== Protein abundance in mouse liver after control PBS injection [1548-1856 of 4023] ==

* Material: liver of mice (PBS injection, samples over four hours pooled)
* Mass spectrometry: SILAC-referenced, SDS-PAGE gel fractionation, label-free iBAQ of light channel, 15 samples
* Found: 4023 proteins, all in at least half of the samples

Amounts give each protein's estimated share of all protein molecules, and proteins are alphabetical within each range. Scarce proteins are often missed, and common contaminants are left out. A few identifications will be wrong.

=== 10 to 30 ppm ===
* Aarsd1, Alanyl-tRNA editing protein Aarsd1
* Abcb4, Phosphatidylcholine translocator ABCB4
* Abcc3, ATP-binding cassette sub-family C member 3
* Abhd3, Phospholipase ABHD3
* Acaca, Acetyl-CoA carboxylase 1
* Acsf3, Malonate--CoA ligase ACSF3, mitochondrial
* Actr1b, Beta-centractin
* Agpat3, 1-acyl-sn-glycerol-3-phosphate acyltransferase gamma
* Akap1, A-kinase anchor protein 1, mitochondrial
* Akr1b8, Aldose reductase-related protein 2
* Alg5, Dolichyl-phosphate beta-glucosyltransferase
* Alyref/Alyref2, THO complex subunit 4
* Anp32b, Acidic leucine-rich nuclear phosphoprotein 32 family member B
* Anxa1, Annexin A1
* Anxa3, Annexin A3
* Ap1g1, AP-1 complex subunit gamma-1
* Ap2a1, AP-2 complex subunit alpha-1
* Api5, Apoptosis inhibitor 5
* Apoh, Beta-2-glycoprotein 1
* Apom, Apolipoprotein M
* Arhgap1, Rho GTPase-activating protein 1
* Armc10, Armadillo repeat-containing protein 10
* Arpc5l, Actin-related protein 2/3 complex subunit 5-like protein
* Atg3, Ubiquitin-like-conjugating enzyme ATG3
* Atp6v1d, V-type proton ATPase subunit D
* Bche, Cholinesterase
* Bcl2l1, Bcl-2-like protein 1
* Bcs1l, Mitochondrial chaperone BCS1
* Bpgm, Bisphosphoglycerate mutase
* Bpifb9a, Vomeromodulin
* Brcc3, Lys-63-specific deubiquitinase BRCC36
* Bzw2, eIF5-mimic protein 1
* C4b, Complement C4-B
* C8a, Complement component C8 alpha chain
* Ca8, Carbonic anhydrase-related protein
* Capn1, Calpain-1 catalytic subunit
* Cars1, Cysteine--tRNA ligase, cytoplasmic
* Casp6, Caspase-6
* Cast, Calpastatin
* Cavin1, Caveolae-associated protein 1
* Cavin2, Caveolae-associated protein 2
* Cbx1, Chromobox protein homolog 1
* Cd1d1/Cd1d2, Antigen-presenting glycoprotein CD1d1
* Cdk5rap3, CDK5 regulatory subunit-associated protein 3
* Cdo1, Cysteine dioxygenase type 1
* Ceacam1, Cell adhesion molecule CEACAM1
* Celf1, CUGBP Elav-like family member 1
* Cfh, Complement factor H
* Cgn, Cingulin
* Chchd4, Mitochondrial intermembrane space import and assembly protein 40
* Clpb, Mitochondrial disaggregase
* Clu, Clusterin
* Coa7, Cytochrome c oxidase assembly factor 7
* Col14a1, Collagen alpha-1(XIV) chain
* Commd7, COMM domain-containing protein 7
* Copg2, Coatomer subunit gamma-2
* Cops5, COP9 signalosome complex subunit 5
* Copz2, Coatomer subunit zeta-2
* Coro7, Coronin-7
* Cox11, Cytochrome c oxidase assembly protein COX11, mitochondrial
* Cpne1, Copine-1
* Cpsf6, Cleavage and polyadenylation specificity factor subunit 6
* Crat, Carnitine O-acetyltransferase
* Creld2, Protein disulfide isomerase Creld2
* Csnk2b, Casein kinase II subunit beta
* Csrp3, Cysteine and glycine-rich protein 3
* Ctsc, Dipeptidyl peptidase 1
* Cul1, Cullin-1
* Cul4a, Cullin-4A
* Cutc, Copper homeostasis protein cutC homolog
* Cxadr, Coxsackievirus and adenovirus receptor homolog
* Cyp2c40, Cytochrome P450 2C40
* Cyp51a1, Lanosterol 14-alpha demethylase
* Dazap1, DAZ-associated protein 1
* Dbi, Acyl-CoA-binding protein
* Dcaf11, DDB1- and CUL4-associated factor 11
* Dcaf8, DDB1- and CUL4-associated factor 8
* Dcn, Decorin
* Dctn2, Dynactin subunit 2
* Ddah2, Putative hydrolase DDAH2
* Ddrgk1, DDRGK domain-containing protein 1
* Ddx19a, ATP-dependent RNA helicase DDX19A
* Ddx6, Probable ATP-dependent RNA helicase DDX6
* Dhx15, ATP-dependent RNA helicase DHX15
* Dkc1, H/ACA ribonucleoprotein complex subunit DKC1
* Dlg1, Disks large homolog 1
* Dpm1, Dolichol-phosphate mannosyltransferase subunit 1
* Drg1, Developmentally-regulated GTP-binding protein 1
* Dtx3l, E3 ubiquitin-protein ligase DTX3L
* Dtymk, Thymidylate kinase
* Dync1h1, Cytoplasmic dynein 1 heavy chain 1
* Dync1i2, Cytoplasmic dynein 1 intermediate chain 2
* Dync1li1, Cytoplasmic dynein 1 light intermediate chain 1
* Eea1, Early endosome antigen 1
* Efhd2, EF-hand domain-containing protein D2
* Ehd1, EH domain-containing protein 1
* Eif2b1, Translation initiation factor eIF2B subunit alpha
* Eif2b2, Translation initiation factor eIF2B subunit beta
* Eif2b3, Translation initiation factor eIF2B subunit gamma
* Eif4g2, Eukaryotic translation initiation factor 4 gamma 2
* Eif5b, Eukaryotic translation initiation factor 5B
* Emc3, ER membrane protein complex subunit 3
* Emc8, ER membrane protein complex subunit 8
* Eno3, Beta-enolase
* Epb41, Protein 4.1
* Eps8l2, Epidermal growth factor receptor kinase substrate 8-like protein 2
* Ergic3, Endoplasmic reticulum-Golgi intermediate compartment protein 3
* Etnk2, Ethanolamine kinase 2
* Fam210a, Protein FAM210A
* Flad1, FAD synthase
* Fn3krp, Ketosamine-3-kinase
* Fubp1, Far upstream element-binding protein 1
* Gale, UDP-glucose 4-epimerase
* Gar1, H/ACA ribonucleoprotein complex subunit 1
* Gba1, Lysosomal acid glucosylceramidase
* Get3, ATPase GET3
* Ggcx, Vitamin K-dependent gamma-carboxylase
* Gmppa, Mannose-1-phosphate guanylyltransferase regulatory subunit alpha
* Gmppb, Mannose-1-phosphate guanylyltransferase catalytic subunit beta
* Gnpda1, Glucosamine-6-phosphate deaminase 1
* Golph3, Golgi phosphoprotein 3
* Gpam, Glycerol-3-phosphate acyltransferase 1, mitochondrial
* Gpcpd1, Glycerophosphocholine phosphodiesterase GPCPD1
* Gpx3, Glutathione peroxidase 3
* Gsdmd, Gasdermin-D
* H2-Q10, H-2 class I histocompatibility antigen, Q10 alpha chain
* Hdlbp, Vigilin
* Hint3, Adenosine 5'-monophosphoramidase HINT3
* Hnrnpdl, Heterogeneous nuclear ribonucleoprotein D-like
* Hnrnpll, Heterogeneous nuclear ribonucleoprotein L-like
* Hook2, Protein Hook homolog 2
* Hp1bp3, Heterochromatin protein 1-binding protein 3
* Hspa13, Heat shock 70 kDa protein 13
* Hspg2, Basement membrane-specific heparan sulfate proteoglycan core protein
* Iba57, Iron-sulfur cluster assembly factor IBA57, mitochondrial
* Igbp1, Immunoglobulin-binding protein 1
* Ilk, Scaffold protein ILK
* Ilvbl, 2-hydroxyacyl-CoA lyase 2
* Inpp1, Inositol polyphosphate 1-phosphatase
* Ipo7, Importin-7
* Ist1, IST1 homolog
* Itga1, Integrin alpha-1
* Itih4, Inter alpha-trypsin inhibitor, heavy chain 4
* Kank1, KN motif and ankyrin repeat domains 1
* Kif13b, Kinesin family member 13B
* Kif5b, Kinesin-1 heavy chain
* L3hypdh, Trans-L-3-hydroxyproline dehydratase
* Larp4, La-related protein 4
* Letmd1, LETM1 domain-containing protein 1
* Lin7c, Protein lin-7 homolog C
* M6pr, Cation-dependent mannose-6-phosphate receptor
* Maco1, Macoilin
* Map2k2, Dual specificity mitogen-activated protein kinase kinase 2
* Map2k4, Dual specificity mitogen-activated protein kinase kinase 4
* Map4, Microtubule-associated protein 4
* Mapre1, Microtubule-associated protein RP/EB family member 1
* Mbl2, Mannose-binding protein C
* Mcu, Calcium uniporter protein, mitochondrial
* Mesd, LRP chaperone MESD
* Metap2, Methionine aminopeptidase 2
* Mfn2, Mitofusin-2
* Mif4gd, MIF4G domain-containing protein
* Mindy1, Ubiquitin carboxyl-terminal hydrolase MINDY-1
* Mpi, Mannose-6-phosphate isomerase
* Mrpl1, Large ribosomal subunit protein uL1m
* Mrpl15, Large ribosomal subunit protein uL15m
* Mrpl19, Large ribosomal subunit protein bL19m
* Mrpl3, Large ribosomal subunit protein uL3m
* Mrpl39, Large ribosomal subunit protein mL39
* Mrpl44, Large ribosomal subunit protein mL44
* Mrpl45, Large ribosomal subunit protein mL45
* Mrpl9, Large ribosomal subunit protein bL9m
* Mrps10, Small ribosomal subunit protein uS10m
* Mrps26, Small ribosomal subunit protein mS26
* Mrps30, Large ribosomal subunit protein mL65
* Mrps34, Small ribosomal subunit protein mS34
* Mtmr10, Myotubularin-related protein 10
* Myl1, Myosin light chain 1/3, skeletal muscle isoform
* Naa15, N-alpha-acetyltransferase 15, NatA auxiliary subunit
* Nagk, N-acetyl-D-glucosamine kinase
* Naglu, Alpha-N-acetylglucosaminidase
* Nceh1, Neutral cholesterol ester hydrolase 1
* Ndufaf1, Complex I intermediate-associated protein 30, mitochondrial
* Ndufaf4, NADH dehydrogenase [ubiquinone] 1 alpha subcomplex assembly factor 4
* Nedd4, E3 ubiquitin-protein ligase NEDD4
* Nhp2, H/ACA ribonucleoprotein complex subunit 2
* Nif3l1, NIF3-like protein 1
* Nipsnap2, Protein NipSnap homolog 2
* Nmi, N-myc-interactor
* Nqo1, NAD(P)H dehydrogenase [quinone] 1
* Nsf, Vesicle-fusing ATPase
* Nubpl, Iron-sulfur cluster transfer protein NUBPL
* Nudc, Nuclear migration protein nudC
* Otud6b, Deubiquitinase OTUD6B
* Oxsr1, Serine/threonine-protein kinase OSR1
* Pacsin3, Protein kinase C and casein kinase II substrate protein 3
* Pals2, Protein PALS2
* Parp9, Protein mono-ADP-ribosyltransferase PARP9
* Parva, Alpha-parvin
* Pdlim5, PDZ and LIM domain protein 5
* Pdxdc1, Pyridoxal-dependent decarboxylase domain-containing protein 1
* Pef1, Peflin
* Pex19, Peroxisomal biogenesis factor 19
* Pgk2, Phosphoglycerate kinase 2
* Pgpep1, Pyroglutamyl-peptidase 1
* Pla2g12b, Group XIIB secretory phospholipase A2-like protein
* Pnp2, Purine nucleoside phosphorylase
* Poldip2, Polymerase delta-interacting protein 2
* Ppm1g, Protein phosphatase 1G
* Ppm1k, Protein phosphatase Mn(2+)-dependent 1K
* Ppp5c, Serine/threonine-protein phosphatase 5
* Ppp6c, Serine/threonine-protein phosphatase 6 catalytic subunit
* Prkab1, 5'-AMP-activated protein kinase subunit beta-1
* Psmd9, 26S proteasome non-ATPase regulatory subunit 9
* Psmf1, Proteasome inhibitor PI31 subunit
* Ptbp3, Polypyrimidine tract-binding protein 3
* Ptcd3, Small ribosomal subunit protein mS39
* Ptpa, Serine/threonine-protein phosphatase 2A activator
* Ptpmt1, Phosphatidylglycerophosphatase and protein-tyrosine phosphatase 1
* Ptpn6, Tyrosine-protein phosphatase non-receptor type 6
* Puf60, Poly(U)-binding-splicing factor PUF60
* Purb, Transcriptional regulator protein Pur-beta
* Pxn, Paxillin
* Pygb, Glycogen phosphorylase, brain form
* QNG1, Queuosine 5'-phosphate N-glycosylase/hydrolase
* Rab43, Ras-related protein Rab-43
* Rabggtb, Geranylgeranyl transferase type-2 subunit beta
* Rala, Ras-related protein Ral-A
* Rangap1, Ran GTPase-activating protein 1
* Rap1gds1, Rap1 GTPase-GDP dissociation stimulator 1
* Rap2c, Ras-related protein Rap-2c
* Rbm14, RNA-binding protein 14
* Rer1, Protein RER1
* Rida, 2-iminobutanoate/2-iminopropanoate deaminase
* Rigi, Antiviral innate immune response receptor RIG-I
* Rpe, Ribulose-phosphate 3-epimerase
* Rpl23, Large ribosomal subunit protein uL14
* Rpl32/Rpl32-ps, Large ribosomal subunit protein eL32
* Rps28, Small ribosomal subunit protein eS28
* Rras, Ras-related protein R-Ras
* Sarnp, SAP domain-containing ribonucleoprotein
* Scamp1, Secretory carrier-associated membrane protein 1
* Scd1, Acyl-CoA desaturase 1
* Sdr39u1, Epimerase family protein SDR39U1
* Sec62, Translocation protein SEC62
* Sel1l, Protein sel-1 homolog 1
* Septin9, Septin-9
* Serpina3m, Serine protease inhibitor A3M
* Serpina3n, Serine protease inhibitor A3N
* Serpinb9, Leukocyte elastase inhibitor
* Sf1, Splicing factor 1
* Sf3b2, Splicing factor 3B subunit 2
* Sf3b4, Splicing factor 3B subunit 4
* Sh3bgrl3, SH3 domain-binding glutamic acid-rich-like protein 3
* Sirt5, NAD-dependent protein deacylase sirtuin-5, mitochondrial
* Slc22a1, Solute carrier family 22 member 1
* Slc22a30, Solute carrier family 22, member 30
* Slc25a23, Mitochondrial adenyl nucleotide antiporter SLC25A23
* Slc25a4, ADP/ATP translocase 1
* Slc25a45, Solute carrier family 25 member 45
* Slc31a1, High affinity copper uptake protein 1
* Slc67a1, Solute carrier family 22 member 18
* Snap23, Synaptosomal-associated protein 23
* Snf8, Vacuolar-sorting protein SNF8
* Snrnp40, U5 small nuclear ribonucleoprotein 40 kDa protein
* Snrpc, U1 small nuclear ribonucleoprotein C
* Sntb1, Beta-1-syntrophin
* Spryd4, SPRY domain-containing protein 4
* Srrt, Serrate RNA effector molecule homolog
* Srsf5, Serine/arginine-rich splicing factor 5
* Ssb, Lupus La protein homolog
* Stat3, Signal transducer and activator of transcription 3
* Steap4, Metalloreductase STEAP4
* Stx12, Syntaxin-12
* Surf1, Surfeit locus protein 1
* Sypl1, Synaptophysin-like protein 1
* Taf15, TAF15 RNA polymerase II, TATA box binding protein (TBP)-associated factor
* Tbl2, Transducin beta-like protein 2
* Tcea1, Transcription elongation factor A protein 1
* Tcirg1, V-type proton ATPase subunit a
* Tfr2, Transferrin receptor protein 2
* Tmem109, Voltage-gated monoatomic cation channel TMEM109
* Tmem70, Transmembrane protein 70, mitochondrial
* Tmx2, Thioredoxin-related transmembrane protein 2
* Tnpo1, Transportin-1
* Tpm1, Tropomyosin alpha-1 chain
* Tpm2, Tropomyosin beta chain
* Tpm4, Tropomyosin alpha-4 chain
* Tprkb, EKC/KEOPS complex subunit Tprkb
* Txn, Thioredoxin
* Uba3, NEDD8-activating enzyme E1 catalytic subunit
* Uba5, Ubiquitin-like modifier-activating enzyme 5
* Ube2h, Ubiquitin-conjugating enzyme E2 H
* Ubxn1, UBX domain-containing protein 1
* Uchl5, Ubiquitin carboxyl-terminal hydrolase isozyme L5
* Ufsp2, Ufm1-specific protease 2
* Umps, Uridine 5'-monophosphate synthase
* Usp10, Ubiquitin carboxyl-terminal hydrolase 10
* Wasl, Actin nucleation-promoting factor WASL
* Xdh, Xanthine dehydrogenase/oxidase
* Xpnpep1, Xaa-Pro aminopeptidase 1
* Xpnpep3, Xaa-Pro aminopeptidase 3
* Xpo1, Exportin-1
* Yif1a, Protein YIF1A
* Ythdf3, YTH domain-containing family protein 3
* Zc3h15, Zinc finger CCCH domain-containing protein 15
* Zmpste24, CAAX prenyl protease 1 homolog
* Znf207, BUB3-interacting and GLEBS motif-containing protein ZNF207
* Znf281, Zinc finger protein 281